5566771 (RanBD1 domain-containing protein) in Aedes aegypti [Q0IFF1]

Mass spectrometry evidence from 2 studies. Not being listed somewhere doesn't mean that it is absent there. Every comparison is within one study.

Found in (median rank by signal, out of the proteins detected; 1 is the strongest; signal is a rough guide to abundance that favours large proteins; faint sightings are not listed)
testis (Aedes aegypti with Wolbachia pipientis): #1100 of 2400 (1 study)
midgut: #1500 of 2900 (1 study)

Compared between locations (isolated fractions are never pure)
early embryo vs testis, in Aedes aegypti: quantified only in testis (n=3)